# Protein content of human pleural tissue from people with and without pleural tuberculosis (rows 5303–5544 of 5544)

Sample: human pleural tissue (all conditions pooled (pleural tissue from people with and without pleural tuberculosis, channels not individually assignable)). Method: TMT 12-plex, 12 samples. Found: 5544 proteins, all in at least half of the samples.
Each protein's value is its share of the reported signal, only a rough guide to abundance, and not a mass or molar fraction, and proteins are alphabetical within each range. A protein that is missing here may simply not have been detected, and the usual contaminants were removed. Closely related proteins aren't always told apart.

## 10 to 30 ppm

| gene | protein name |
| --- | --- |
| ADAMTSL1 | ADAMTS-like protein 1 |
| AFG2B | ATPase family gene 2 protein homolog B |
| ALG3 | Dol-P-Man:Man(5)GlcNAc(2)-PP-Dol alpha-1,3-mannosyltransferase |
| ALS2 | Alsin |
| AMOTL1 | Angiomotin-like protein 1 |
| ANGEL2 | Protein angel homolog 2 |
| ANKH | Mineralization regulator ANKH |
| ANLN | Anillin |
| APLP2 | Amyloid beta precursor like protein 2 |
| ARL2BP | ADP-ribosylation factor-like protein 2-binding protein |
| ARVCF | Splicing regulator ARVCF |
| ATAD2B | ATPase family AAA domain-containing protein 2B |
| ATG13 | Autophagy-related protein 13 |
| ATP9A | Probable phospholipid-transporting ATPase IIA |
| BACC1 | BPTF-associated chromatin complex component 1 |
| C18orf32 | UPF0729 protein C18orf32 |
| CCDC127 | Coiled-coil domain-containing protein 127 |
| CD177 | CD177 antigen |
| CD69 | Early activation antigen CD69 |
| CD93 | Complement component C1q receptor |
| CD99 | CD99 antigen |
| CDK9 | Cyclin-dependent kinase 9 |
| COP1 | E3 ubiquitin-protein ligase COP1 |
| COQ5 | 2-methoxy-6-polyprenyl-1,4-benzoquinol methylase, mitochondrial |
| CORO2B | Coronin-2B |
| CRBN | Protein cereblon |
| CRTC3 | CREB-regulated transcription coactivator 3 |
| CSGALNACT2 | Chondroitin sulfate N-acetylgalactosaminyltransferase 2 |
| CSRP2 | Cysteine and glycine-rich protein 2 |
| CUTA | Protein CutA |
| CYRIA | CYFIP-related Rac1 interactor A |
| DAXX | Death domain-associated protein 6 |
| DDHD2 | Triacylglycerol hydrolase DDHD2 |
| DDR2 | Discoidin domain-containing receptor 2 |
| DDX31 | ATP-dependent DNA helicase DDX31 |
| DENND6A | Protein DENND6A |
| DGKZ | Diacylglycerol kinase zeta |
| DNM1 | Dynamin-1 |
| ENOPH1 | Enolase-phosphatase E1 |
| EP400 | E1A-binding protein p400 |
| ETNK1 | Ethanolamine kinase 1 |
| FCHO1 | F-BAR domain only protein 1 |
| FN3K | Fructosamine-3-kinase |
| FN3KRP | Ketosamine-3-kinase |
| FUT11 | GDP-fucose protein O-fucosyltransferase 4 |
| GALNT11 | Polypeptide N-acetylgalactosaminyltransferase 11 |
| GPC4 | Glypican-4 |
| GPN1 | GPN-loop GTPase 1 |
| GPSM3 | G-protein-signaling modulator 3 |
| GSTZ1 | Maleylacetoacetate isomerase |
| GXYLT1 | Glucoside xylosyltransferase 1 |
| HMGN2 | Non-histone chromosomal protein HMG-17 |
| HS2ST1 | Heparan sulfate 2-O-sulfotransferase 1 |
| IGKV3-7 | Probable non-functional immunoglobulin kappa variable 3-7 |
| ING1 | Inhibitor of growth protein 1 |
| INTS5 | Integrator complex subunit 5 |
| IRF5 | Interferon regulatory factor 5 |
| JADE2 | E3 ubiquitin-protein ligase Jade-2 |
| KANK3 | KN motif and ankyrin repeat domain-containing protein 3 |
| LRRC57 | Leucine-rich repeat-containing protein 57 |
| LTBR | Tumor necrosis factor receptor superfamily member 3 |
| LYST | Lysosomal-trafficking regulator |
| LZTS2 | Leucine zipper putative tumor suppressor 2 |
| MAGI1 | Membrane-associated guanylate kinase, WW and PDZ domain-containing protein 1 |
| MAP3K11 | Mitogen-activated protein kinase kinase kinase 11 |
| MED1 | Mediator of RNA polymerase II transcription subunit 1 |
| METTL13 | eEF1A lysine and N-terminal methyltransferase |
| MPP7 | MAGUK p55 subfamily member 7 |
| MSL3 | MSL complex subunit 3 |
| MYL6B | Myosin light chain 6B |
| NCAPH | Condensin complex subunit 2 |
| NCS1 | Neuronal calcium sensor 1 |
| NHERF2 | Na(+)/H(+) exchange regulatory cofactor NHE-RF2 |
| NOL7 | U3 small nucleolar RNA-associated protein NOL7 |
| NT5DC3 | 5'-nucleotidase domain-containing protein 3 |
| NUDCD2 | NudC domain-containing protein 2 |
| NUTF2 | Nuclear transport factor 2 |
| OGFRL1 | Opioid growth factor receptor-like protein 1 |
| PAWR | PRKC apoptosis WT1 regulator protein |
| PBX1 | Pre-B-cell leukemia transcription factor 1 |
| PFKFB4 | 6-phosphofructo-2-kinase/fructose-2,6-bisphosphatase 4 |
| PIGO | GPI ethanolamine phosphate transferase 3, catalytic subunit |
| PITPNC1 | Cytoplasmic phosphatidylinositol transfer protein 1 |
| POLR1B | DNA-directed RNA polymerase I subunit RPA2 |
| PPCDC | Phosphopantothenoylcysteine decarboxylase |
| PPOX | Protoporphyrinogen oxidase |
| PPTC7 | Protein phosphatase PTC7 homolog |
| PSMD10 | 26S proteasome non-ATPase regulatory subunit 10 |
| PSPH | Phosphoserine phosphatase |
| RAI1 | Retinoic acid-induced protein 1 |
| RAP2C | Ras-related protein Rap-2c |
| RDH13 | Retinol dehydrogenase 13 |
| RHOU | Rho-related GTP-binding protein RhoU |
| RLIM | E3 ubiquitin-protein ligase RLIM |
| S100A16 | Protein S100-A16 |
| SAAL1 | Protein SAAL1 |
| SAMD4B | Protein Smaug homolog 2 |
| SH3D19 | SH3 domain-containing protein 19 |
| SLC12A6 | Solute carrier family 12 member 6 |
| SLC37A4 | Glucose-6-phosphate exchanger SLC37A4 |
| SLC38A7 | Sodium-coupled neutral amino acid transporter 7 |
| SLC46A1 | Proton-coupled folate transporter |
| SLC7A5 | Large neutral amino acids transporter small subunit 1 |
| SLC8A1 | Sodium/calcium exchanger 1 |
| SLC9A6 | Sodium/hydrogen exchanger 6 |
| SMG5 | Nonsense-mediated mRNA decay factor SMG5 |
| SNCG | Gamma-synuclein |
| SORBS1 | Sorbin and SH3 domain-containing protein 1 |
| SP2 | Transcription factor Sp2 |
| SQSTM1 | Sequestosome-1 |
| SREK1 | Splicing regulatory glutamine/lysine-rich protein 1 |
| STEAP2 | Metalloreductase STEAP2 |
| SUMO2 | Small ubiquitin-related modifier 2 |
| SURF1 | Surfeit locus protein 1 |
| TAF7 | Transcription initiation factor TFIID subunit 7 |
| TBC1D10C | Carabin |
| TINAGL1 | Tubulointerstitial nephritis antigen-like |
| TMEM135 | Transmembrane protein 135 |
| TMEM259 | Membralin |
| TMLHE | Trimethyllysine dioxygenase, mitochondrial |
| TMPPE | Transmembrane protein with metallophosphoesterase domain |
| TMT1B | Thiol S-methyltransferase TMT1B |
| TMX4 | Thioredoxin-related transmembrane protein 4 |
| TPK1 | Thiamine pyrophosphokinase 1 |
| TRA2A | Transformer-2 protein homolog alpha |
| TRAPPC10 | Trafficking protein particle complex subunit 10 |
| TRAPPC2L | Trafficking protein particle complex subunit 2-like protein |
| TRIM11 | E3 ubiquitin-protein ligase TRIM11 |
| TRMT112 | Multifunctional methyltransferase subunit TRM112-like protein |
| TUBB1 | Tubulin beta-1 chain |
| TUT4 | Terminal uridylyltransferase 4 |
| UBE2R2 | Ubiquitin-conjugating enzyme E2 R2 |
| UBE2V2 | Ubiquitin-conjugating enzyme E2 variant 2 |
| UPRT | Uracil phosphoribosyltransferase homolog |
| USP34 | Ubiquitin carboxyl-terminal hydrolase 34 |
| VLDLR | Very low-density lipoprotein receptor |
| VRK2 | Serine/threonine-protein kinase VRK2 |
| WDR77 | Methylosome protein WDR77 |
| WDTC1 | WD and tetratricopeptide repeats protein 1 |
| WRNIP1 | ATPase WRNIP1 |
| YIPF6 | Protein YIPF6 |
| ZDHHC17 | Palmitoyltransferase ZDHHC17 |
| ZFAND1 | AN1-type zinc finger protein 1 |

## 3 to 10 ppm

| gene | protein name |
| --- | --- |
| AP1S1 | AP-1 complex subunit sigma-1A |
| APTX | Aprataxin |
| ARHGAP10 | Rho GTPase-activating protein 10 |
| ARMC10 | Armadillo repeat-containing protein 10 |
| ATP5ME | ATP synthase F(0) complex subunit e, mitochondrial |
| C11orf68 | UPF0696 protein C11orf68 |
| C1QTNF1 | Complement C1q tumor necrosis factor-related protein 1 |
| C6orf89 | Bombesin receptor-activated protein C6orf89 |
| CASP9 | Caspase-9 |
| CBX6 | Chromobox protein homolog 6 |
| CCDC8 | Coiled-coil domain-containing protein 8 |
| CDK4 | Cyclin-dependent kinase 4 |
| CENPC | Centromere protein C |
| CLK3 | Dual specificity protein kinase CLK3 |
| COQ6 | Ubiquinone biosynthesis monooxygenase COQ6, mitochondrial |
| CXXC1 | CXXC-type zinc finger protein 1 |
| DHX37 | Probable ATP-dependent RNA helicase DHX37 |
| DIMT1 | Dimethyladenosine transferase |
| DIPK1A | Divergent protein kinase domain 1A |
| DMAP1 | DNA methyltransferase 1-associated protein 1 |
| DTNA | Dystrobrevin alpha |
| DYNC2H1 | Cytoplasmic dynein 2 heavy chain 1 |
| ELOVL1 | Very long chain fatty acid elongase 1 |
| FAM120C | Constitutive coactivator of PPAR-gamma-like protein 2 |
| FASTKD2 | FAST kinase domain-containing protein 2, mitochondrial |
| FCRL5 | Fc receptor-like protein 5 |
| FRMD6 | FERM domain-containing protein 6 |
| GABPB2 | GA-binding protein subunit beta-2 |
| GADD45GIP1 | Large ribosomal subunit protein mL64 |
| GAN | Gigaxonin |
| GNG5 | Guanine nucleotide-binding protein G(I)/G(S)/G(O) subunit gamma-5 |
| GPR84 | G-protein coupled receptor 84 |
| GPR89A | Golgi pH regulator A |
| HINT3 | Adenosine 5'-monophosphoramidase HINT3 |
| HPGD | 15-hydroxyprostaglandin dehydrogenase [NAD(+)] |
| IGHE | Immunoglobulin heavy constant epsilon |
| IL2RA | Interleukin-2 receptor subunit alpha |
| IRF2BP2 | Interferon regulatory factor 2-binding protein 2 |
| KLC4 | Kinesin light chain 4 |
| LDHD | Probable D-lactate dehydrogenase, mitochondrial |
| LILRA1 | Leukocyte immunoglobulin-like receptor subfamily A member 1 |
| MICAL3 | [F-actin]-monooxygenase MICAL3 |
| MRM3 | rRNA methyltransferase 3, mitochondrial |
| MTO1 | 5-taurinomethyluridine-[tRNA] synthase subunit MTO1, mitochondrial |
| NCOA4 | Nuclear receptor coactivator 4 |
| NCOR2 | Nuclear receptor corepressor 2 |
| NDUFA2 | NADH dehydrogenase [ubiquinone] 1 alpha subcomplex subunit 2 |
| NELFCD | Negative elongation factor C/D |
| NEURL4 | Neuralized-like protein 4 |
| NLRC5 | Protein NLRC5 |
| NOTCH3 | Neurogenic locus notch homolog protein 3 |
| OVCA2 | Esterase OVCA2 |
| PAN2 | PAN2-PAN3 deadenylation complex catalytic subunit PAN2 |
| PAPPA | Pappalysin-1 |
| PGAM2 | Phosphoglycerate mutase 2 |
| PIGG | GPI ethanolamine phosphate transferase 2, catalytic subunit |
| PITPNM1 | Membrane-associated phosphatidylinositol transfer protein 1 |
| PLEKHG1 | Pleckstrin homology domain-containing family G member 1 |
| PLXNA2 | Plexin-A2 |
| POLR2M | DNA-directed RNA polymerase II subunit GRINL1A |
| PRPF18 | Pre-mRNA-splicing factor 18 |
| PRPF38B | Pre-mRNA-splicing factor 38B |
| PUS7L | Pseudouridylate synthase PUS7L |
| QRICH1 | Transcriptional regulator QRICH1 |
| RALGAPA1 | Ral GTPase-activating protein subunit alpha-1 |
| RBKS | Ribokinase |
| RBM15B | Putative RNA-binding protein 15B |
| RLIG1 | RNA ligase 1 |
| RNGTT | mRNA-capping enzyme |
| SDR39U1 | Epimerase family protein SDR39U1 |
| SEMA4D | Semaphorin-4D |
| SERINC1 | Serine incorporator 1 |
| SLC15A4 | Solute carrier family 15 member 4 |
| SMARCAL1 | SWI/SNF-related matrix-associated actin-dependent regulator of chromatin subfamily A-like protein 1 |
| SMC5 | Structural maintenance of chromosomes protein 5 |
| SMPD2 | Sphingomyelin phosphodiesterase 2 |
| SRGAP1 | SLIT-ROBO Rho GTPase-activating protein 1 |
| TAB1 | TGF-beta-activated kinase 1 and MAP3K7-binding protein 1 |
| TARBP1 | tRNA (guanosine(18)-2'-O)-methyltransferase TARBP1 |
| TDRKH | Tudor and KH domain-containing protein |
| TEX10 | Testis-expressed protein 10 |
| THBD | Thrombomodulin |
| TMEM106A | Transmembrane protein 106A |
| TMEM68 | DGAT1/2-independent enzyme synthesizing storage lipids |
| TNIP1 | TNFAIP3-interacting protein 1 |
| TPST1 | Protein-tyrosine sulfotransferase 1 |
| TRMT5 | tRNA (guanine(37)-N(1))-methyltransferase |
| TSPAN15 | Tetraspanin-15 |
| TTC7B | Tetratricopeptide repeat protein 7B |
| UBL5 | Ubiquitin-like protein 5 |
| XAF1 | XIAP-associated factor 1 |
| ZBTB7A | Zinc finger and BTB domain-containing protein 7A |
| ZFP36L2 | mRNA decay activator protein ZFP36L2 |
| ZMYM3 | Zinc finger MYM-type protein 3 |
| ZNF32 | Zinc finger protein 32 |
| ZYG11B | Protein zyg-11 homolog B |

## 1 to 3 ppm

| gene | description |
| --- | --- |
| CAMK1 | Calcium/calmodulin-dependent protein kinase type 1 |
| COLEC11 | Collectin-11 |
| MRPL4 | Large ribosomal subunit protein uL4m |